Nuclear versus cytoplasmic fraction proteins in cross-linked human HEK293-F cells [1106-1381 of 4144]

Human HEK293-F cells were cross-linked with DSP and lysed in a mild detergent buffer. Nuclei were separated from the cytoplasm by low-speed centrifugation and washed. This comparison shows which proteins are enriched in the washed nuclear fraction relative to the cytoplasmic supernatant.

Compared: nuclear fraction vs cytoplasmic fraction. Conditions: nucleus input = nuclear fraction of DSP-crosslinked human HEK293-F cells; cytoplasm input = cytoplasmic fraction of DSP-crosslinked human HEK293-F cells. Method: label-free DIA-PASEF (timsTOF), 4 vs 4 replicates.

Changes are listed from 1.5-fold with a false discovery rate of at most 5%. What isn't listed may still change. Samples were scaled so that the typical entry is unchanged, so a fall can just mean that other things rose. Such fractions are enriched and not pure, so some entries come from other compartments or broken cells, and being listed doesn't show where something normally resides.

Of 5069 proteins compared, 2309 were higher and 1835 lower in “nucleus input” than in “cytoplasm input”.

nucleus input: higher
Gene name	Description	Fold change	Same direction in
VDAC2	Non-selective voltage-gated ion channel VDAC2	12×	4/4
THOC1	THO complex subunit 1	12×	4/4
RACGAP1	Rac GTPase-activating protein 1	12×	4/4
EZH2	Histone-lysine N-methyltransferase EZH2	12×	4/4
ARID1A	AT-rich interactive domain-containing protein 1A	12×	4/4
SNRNP200	U5 small nuclear ribonucleoprotein 200 kDa helicase	12×	4/4
BRD2	Bromodomain-containing protein 2	12×	4/4
VIM	Vimentin	12×	4/4
LEMD3	Inner nuclear membrane protein Man1	12×	4/4
EED	Polycomb protein EED	12×	4/4
SYMPK	Symplekin	12×	4/4
RRP1	Ribosomal RNA processing protein 1 homolog A	12×	4/4
SCML2	Sex comb on midleg-like protein 2	12×	4/4
WDR36	WD repeat-containing protein 36	12×	4/4
KRR1	KRR1 small subunit processome component homolog	12×	4/4
TFIP11	Tuftelin-interacting protein 11	11×	4/4
RBM34	RNA-binding protein 34	11×	4/4
DDX50	ATP-dependent RNA helicase DDX50	11×	4/4
ALDH18A1	Delta-1-pyrroline-5-carboxylate synthase	11×	4/4
TADA1	Transcriptional adapter 1	11×	4/4
CCAR1	Cell division cycle and apoptosis regulator protein 1	11×	4/4
SF3A1	Splicing factor 3A subunit 1	11×	4/4
TOMM40	Mitochondrial import receptor subunit TOM40 homolog	11×	4/4
RBM28	RNA-binding protein 28	11×	4/4
MAD1L1	Mitotic spindle assembly checkpoint protein MAD1	11×	4/4
SF3A3	Splicing factor 3A subunit 3	11×	4/4
GTF3C2	General transcription factor 3C polypeptide 2	11×	4/4
SNU13	NHP2-like protein 1	11×	4/4
QKI	KH domain-containing RNA-binding protein QKI	11×	4/4
GOLIM4	Golgi integral membrane protein 4	11×	4/4
HP1BP3	Heterochromatin protein 1-binding protein 3	11×	4/4
SRBD1	S1 RNA-binding domain-containing protein 1	11×	4/4
CPSF2	Cleavage and polyadenylation specificity factor subunit 2	11×	4/4
CSTF1	Cleavage stimulation factor subunit 1	11×	4/4
RRP1B	Ribosomal RNA processing protein 1 homolog B	11×	4/4
HNRNPAB	Heterogeneous nuclear ribonucleoprotein A/B	11×	4/4
RRP9	U3 small nucleolar RNA-interacting protein 2	11×	4/4
GAR1	H/ACA ribonucleoprotein complex subunit 1	11×	4/4
BCL7C	B-cell CLL/lymphoma 7 protein family member C	11×	4/4
RANBP2	E3 SUMO-protein ligase RanBP2	11×	4/4
CTR9	RNA polymerase-associated protein CTR9 homolog	11×	4/4
SNRPA1	U2 small nuclear ribonucleoprotein A'	11×	4/4
KRI1	Protein KRI1 homolog	11×	4/4
SRSF5	Serine/arginine-rich splicing factor 5	11×	4/4
GTF3C4	General transcription factor 3C polypeptide 4	11×	4/4
RRP15	RRP15-like protein	11×	4/4
CCDC137	Coiled-coil domain-containing protein 137	11×	4/4
LBR	Delta(14)-sterol reductase LBR	11×	4/4
FUBP1	Far upstream element-binding protein 1	11×	4/4
TRIM33	E3 ubiquitin-protein ligase TRIM33	11×	4/4
KDM2A	Lysine-specific demethylase 2A	11×	4/4
MTA2	Metastasis-associated protein MTA2	11×	4/4
SARNP	SAP domain-containing ribonucleoprotein	11×	4/4
KRT18	Keratin, type I cytoskeletal 18	10×	4/4
CUSTOS	Protein CUSTOS	10×	4/4
GTF3C1	General transcription factor 3C polypeptide 1	10×	4/4
ABT1	Activator of basal transcription 1	10×	4/4
SMNDC1	Survival of motor neuron-related-splicing factor 30	10×	4/4
HMGN1	Non-histone chromosomal protein HMG-14	10×	4/4
SF3B3	Splicing factor 3B subunit 3	10×	4/4
PDS5B	Sister chromatid cohesion protein PDS5 homolog B	10×	4/4
DDX18	ATP-dependent RNA helicase DDX18	10×	4/4
THOC6	THO complex subunit 6	10×	4/4
TBL3	Transducin beta-like protein 3	10×	4/4
UTP6	U3 small nucleolar RNA-associated protein 6 homolog	10×	4/4
MAGOHB	Protein mago nashi homolog 2	10×	4/4
RBM3	RNA-binding protein 3	10×	4/4
FOXP1	Forkhead box protein P1	10×	4/4
CSTF2	Cleavage stimulation factor subunit 2	10×	4/4
DDX54	ATP-dependent RNA helicase DDX54	10×	4/4
NUP42	Nucleoporin NUP42	10×	4/4
BRD4	Bromodomain-containing protein 4	10×	4/4
GATA6	Transcription factor GATA-6	10×	4/4
UTP15	U3 small nucleolar RNA-associated protein 15 homolog	10×	4/4
MBNL1	Muscleblind-like protein 1	10×	4/4
NOP53	Ribosome biogenesis protein NOP53	10×	4/4
MDN1	Midasin	10×	4/4
NVL	Nuclear valosin-containing protein-like	10×	4/4
THOC2	THO complex subunit 2	10×	4/4
SMARCC1	SWI/SNF complex subunit SMARCC1	10×	4/4
CSTF3	Cleavage stimulation factor subunit 3	10×	4/4
MED16	Mediator of RNA polymerase II transcription subunit 16	10×	4/4

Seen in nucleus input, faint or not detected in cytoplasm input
Symbol	Protein	Replicates detected
NCOA3	Nuclear receptor coactivator 3	4/4
CCDC106	Coiled-coil domain-containing protein 106	4/4
ESF1	ESF1 homolog	4/4
LRIF1	Ligand-dependent nuclear receptor-interacting factor 1	4/4
TCF12	Transcription factor 12	4/4
KMT2D	Histone-lysine N-methyltransferase 2D	4/4
NOL8	Nucleolar protein 8	4/4
POLR2L	DNA-directed RNA polymerases I, II, and III subunit RPABC5	4/4
NR2F1	COUP transcription factor 1	4/4
ZBTB33	Transcriptional regulator Kaiso	4/4
EMSY	BRCA2-interacting transcriptional repressor EMSY	4/4
GON4L	GON-4-like protein	4/4
KMT5C	Histone-lysine N-methyltransferase KMT5C	4/4
TENT2	Poly(A) RNA polymerase GLD2	4/4
BCORL1	BCL-6 corepressor-like protein 1	4/4
SURF6	Surfeit locus protein 6	4/4
CENPC	Centromere protein C	4/4
ZNF865	Zinc finger protein 865	4/4
SYNE1	Nesprin-1	4/4
ZNF609	Zinc finger protein 609	4/4
MUL1	Mitochondrial ubiquitin ligase activator of NFKB 1	4/4
CLK3	Dual specificity protein kinase CLK3	4/4
ZNF143	Zinc finger protein 143	4/4
ULBP2	UL16-binding protein 2	4/4
MED6	Mediator of RNA polymerase II transcription subunit 6	4/4
MED30	Mediator of RNA polymerase II transcription subunit 30	4/4
PCGF5	Polycomb group RING finger protein 5	4/4
CDT1	DNA replication factor Cdt1	4/4
ZNF740	Zinc finger protein 740	4/4
UTP3	Something about silencing protein 10	4/4
KIAA1671	Uncharacterized protein KIAA1671	4/4
SHPRH	E3 ubiquitin-protein ligase SHPRH	4/4
SPOP	Speckle-type POZ protein	4/4
FIGN	Fidgetin	4/4
ZNF280C	Zinc finger protein 280C	4/4
APOOL	MICOS complex subunit MIC27	4/4
CDCA5	Sororin	4/4
CCNC	Cyclin-C	4/4
CREB5	Cyclic AMP-responsive element-binding protein 5	4/4
HMBOX1	Homeobox-containing protein 1	4/4
HOXD13	Homeobox protein Hox-D13	4/4
DNMT3B	DNA (cytosine-5)-methyltransferase 3B	4/4
TP73	Tumor protein p73	4/4
HES1	Transcription factor HES-1	4/4
POM121	Nuclear envelope pore membrane protein POM 121	4/4
NFRKB	Nuclear factor related to kappa-B-binding protein	4/4
ZGPAT	Zinc finger CCCH-type with G patch domain-containing protein	4/4
RCOR2	REST corepressor 2	4/4
PRR12	Proline-rich protein 12	4/4
SOX5	Transcription factor SOX-5	4/4
SNRNP48	U11/U12 small nuclear ribonucleoprotein 48 kDa protein	4/4
GATA3	Trans-acting T-cell-specific transcription factor GATA-3	4/4
CDCA2	Cell division cycle-associated protein 2	4/4
MMS22L	Protein MMS22-like	4/4
ZNF460	Zinc finger protein 460	4/4
ERCC6	DNA excision repair protein ERCC-6	4/4
INTS15	Integrator complex subunit 15	4/4
RBPMS2	RNA-binding protein with multiple splicing 2	4/4
UIMC1	BRCA1-A complex subunit RAP80	4/4
RERE	Arginine-glutamic acid dipeptide repeats protein	4/4
NPAT	Protein NPAT	4/4
RREB1	Ras-responsive element-binding protein 1	4/4
SLC30A6	Zinc transporter 6	4/4
MPDZ	Multiple PDZ domain protein	4/4
MBTD1	MBT domain-containing protein 1	4/4
HCFC2	Host cell factor 2	4/4
APOBEC3B	DNA dC->dU-editing enzyme APOBEC-3B	4/4
KCTD18	BTB/POZ domain-containing protein KCTD18	4/4
KNL1	Outer kinetochore KNL1 complex subunit KNL1	4/4
PUSL1	tRNA pseudouridine synthase-like 1	4/4
KMT2C	Histone-lysine N-methyltransferase 2C	4/4
WRN	Bifunctional 3'-5' exonuclease/ATP-dependent helicase WRN	4/4
CLSPN	Claspin	4/4
MGAT1	Alpha-1,3-mannosyl-glycoprotein 2-beta-N-acetylglucosaminyltransferase	4/4
PRDM2	PR domain zinc finger protein 2	4/4
PITX1	Pituitary homeobox 1	4/4
TFAP4	Transcription factor AP-4	4/4
KAT2A	Histone acetyltransferase KAT2A	4/4
GATA4	Transcription factor GATA-4	4/4
ZNF48	Zinc finger protein 48	4/4
TRIM41	E3 ubiquitin-protein ligase TRIM41	4/4

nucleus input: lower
Gene	Description	Fold change	Same direction in
TBCD	Tubulin-specific chaperone D	6.7×	4/4
ESD	S-formylglutathione hydrolase	6.7×	4/4
BLVRA	Biliverdin reductase A	6.7×	4/4
ATXN10	Ataxin-10	6.7×	4/4
NEMF	Ribosome quality control complex subunit NEMF	6.7×	3/3
GLUD1	Glutamate dehydrogenase 1, mitochondrial	6.6×	4/4
IFT25	Intraflagellar transport protein 25 homolog	6.6×	4/4
TRIP13	Pachytene checkpoint protein 2 homolog	6.6×	4/4
ABHD10	Palmitoyl-protein thioesterase ABHD10, mitochondrial	6.6×	4/4
NRDC	Nardilysin	6.6×	4/4
IDI1	Isopentenyl-diphosphate Delta-isomerase 1	6.6×	4/4
SPR	Sepiapterin reductase	6.5×	2/2
SPAG9	C-Jun-amino-terminal kinase-interacting protein 4	6.5×	4/4
UAP1	UDP-N-acetylhexosamine pyrophosphorylase	6.5×	4/4
MCTS1	Malignant T-cell-amplified sequence 1	6.5×	4/4
QTRT1	Queuine tRNA-ribosyltransferase catalytic subunit 1	6.5×	4/4
RELCH	RAB11-binding protein RELCH	6.5×	3/3
GMPPA	Mannose-1-phosphate guanylyltransferase regulatory subunit alpha	6.5×	4/4
PYGL	Glycogen phosphorylase, liver form	6.4×	4/4
ADK	Adenosine kinase	6.4×	4/4
MTHFD1L	Monofunctional C1-tetrahydrofolate synthase, mitochondrial	6.4×	4/4
PAK2	Serine/threonine-protein kinase PAK 2	6.4×	4/4
TUBA1C	Tubulin alpha-1C chain	6.4×	4/4
UBA6	Ubiquitin-like modifier-activating enzyme 6	6.4×	4/4
DTYMK	Thymidylate kinase	6.4×	4/4
UBE2V2	Ubiquitin-conjugating enzyme E2 variant 2	6.4×	4/4
UBA1	Ubiquitin-like modifier-activating enzyme 1	6.4×	4/4
AAGAB	Alpha- and gamma-adaptin-binding protein p34	6.3×	2/2
PMPCB	Mitochondrial-processing peptidase subunit beta	6.2×	4/4
ANXA4	Annexin A4	6.2×	4/4
ECH1	Delta(3,5)-Delta(2,4)-dienoyl-CoA isomerase, mitochondrial	6.2×	4/4
ARL2	ADP-ribosylation factor-like protein 2	6.2×	4/4
PRDX2	Peroxiredoxin-2	6.2×	4/4
GSTZ1	Maleylacetoacetate isomerase	6.2×	4/4
DIAPH1	Protein diaphanous homolog 1	6.2×	4/4
ABCE1	ATP-binding cassette sub-family E member 1	6.2×	4/4
ABCF1	ATP-binding cassette sub-family F member 1	6.2×	4/4
FDFT1	Squalene synthase	6.2×	4/4
CCT8	T-complex protein 1 subunit theta	6.1×	4/4
MTHFD2	Bifunctional methylenetetrahydrofolate dehydrogenase/cyclohydrolase, mitochondrial	6.1×	4/4
CAPN1	Calpain-1 catalytic subunit	6.1×	4/4
STK39	STE20/SPS1-related proline-alanine-rich protein kinase	6.1×	2/2
SAR1B	Small COPII coat GTPase SAR1B	6.1×	4/4
PTGES2	Prostaglandin E synthase 2	6.1×	4/4
NRAS	GTPase NRas	6×	3/3
RNPEP	Aminopeptidase B	6×	4/4
CAST	Calpastatin	6×	3/3
PRDX6	Peroxiredoxin-6	6×	4/4
RAB11B	Ras-related protein Rab-11B	6×	4/4
NAMPT	Nicotinamide phosphoribosyltransferase	6×	4/4
ANXA1	Annexin A1	6×	4/4
GSR	Glutathione reductase, mitochondrial	6×	4/4
DDAH1	N(G),N(G)-dimethylarginine dimethylaminohydrolase 1	6×	4/4
UBE2V1	Ubiquitin-conjugating enzyme E2 variant 1	6×	4/4
UBE2L3	Ubiquitin-conjugating enzyme E2 L3	6×	4/4
OXSR1	Serine/threonine-protein kinase OSR1	5.9×	4/4
DPYSL3	Dihydropyrimidinase-related protein 3	5.9×	4/4
DARS2	Aspartate--tRNA ligase, mitochondrial	5.9×	4/4
CAB39	Calcium-binding protein 39	5.9×	4/4
ALDH5A1	Succinate-semialdehyde dehydrogenase, mitochondrial	5.9×	4/4
ZPR1	Zinc finger protein ZPR1	5.9×	4/4
EIF1	Eukaryotic translation initiation factor 1	5.9×	4/4
AHCY	Adenosylhomocysteinase	5.9×	4/4
FTL	Ferritin light chain	5.9×	4/4
ACYP1	Acylphosphatase-1	5.9×	4/4
AGL	Glycogen debranching enzyme	5.8×	4/4
PRDX4	Peroxiredoxin-4	5.8×	4/4
FTH1	Ferritin heavy chain	5.8×	3/3
AARSD1	Alanyl-tRNA editing protein Aarsd1	5.8×	4/4
MAP1S	Microtubule-associated protein 1S	5.8×	2/2
EIF2B1	Translation initiation factor eIF2B subunit alpha	5.8×	4/4
SH3GLB1	Endophilin-B1	5.8×	4/4
EEF1A2	Eukaryotic translation elongation factor 1 alpha 2	5.8×	4/4
ANP32A	Acidic leucine-rich nuclear phosphoprotein 32 family member A	5.8×	4/4
CCT3	T-complex protein 1 subunit gamma	5.7×	4/4
SNX4	Sorting nexin-4	5.7×	2/2
SCAMP3	Secretory carrier-associated membrane protein 3	5.7×	4/4
EIF5A	Eukaryotic translation initiation factor 5A-1	5.7×	4/4
ETF1	Eukaryotic peptide chain release factor subunit 1	5.7×	4/4
BAX	Apoptosis regulator BAX	5.7×	4/4
HSDL2	Hydroxysteroid dehydrogenase-like protein 2	5.7×	4/4
PSME2	Proteasome activator complex subunit 2	5.7×	4/4

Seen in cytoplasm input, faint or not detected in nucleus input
Gene name	Description	Replicates detected
LSM1	U6 snRNA-associated Sm-like protein LSm1	4/4
SRA1	Steroid receptor RNA activator 1	4/4
FKBP7	Peptidyl-prolyl cis-trans isomerase FKBP7	4/4
MOB3A	MOB kinase activator 3A	4/4
GLDC	Glycine dehydrogenase (decarboxylating), mitochondrial	4/4
BCAS3	BCAS3 microtubule associated cell migration factor	4/4
RNASET2	Ribonuclease T2	4/4
NAGLU	Alpha-N-acetylglucosaminidase	4/4
OSBPL3	Oxysterol-binding protein-related protein 3	4/4
RNF123	E3 ubiquitin-protein ligase RNF123	4/4
L3HYPDH	Trans-3-hydroxy-L-proline dehydratase	4/4
SEPSECS	O-phosphoseryl-tRNA(Sec) selenium transferase	4/4
GMPR	GMP reductase 1	4/4
NFKBIB	NF-kappa-B inhibitor beta	4/4
ABRACL	Costars family protein ABRACL	4/4
SPRYD4	SPRY domain-containing protein 4	4/4
PGM2L1	Glucose 1,6-bisphosphate synthase	4/4
ISOC2	Isochorismatase domain-containing protein 2	4/4
TSR2	Pre-rRNA-processing protein TSR2 homolog	4/4
CRAT	Carnitine O-acetyltransferase	4/4
HLCS	Biotin--protein ligase	4/4
CRELD2	Protein disulfide isomerase CRELD2	4/4
CASP8	Caspase-8	4/4
KIF1B	Kinesin-like protein KIF1B	4/4
GNPDA2	Glucosamine-6-phosphate deaminase 2	4/4
TUT4	Terminal uridylyltransferase 4	4/4
CTSL	Procathepsin L	4/4
FPGT	Fucose-1-phosphate guanylyltransferase	4/4
EHHADH	Peroxisomal bifunctional enzyme	4/4
CST3	Cystatin-C	4/4
NT5C	5'(3')-deoxyribonucleotidase, cytosolic type	4/4